TG 24:0_18:2_18:3

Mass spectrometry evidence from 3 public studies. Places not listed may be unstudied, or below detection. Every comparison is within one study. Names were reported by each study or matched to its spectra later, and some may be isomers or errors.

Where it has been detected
whole body (Haemonchus contortus) [1 study]
perigonadal white adipose tissue (Mus musculus) [1 study]
fruit (Solanum lycopersicum) [1 study]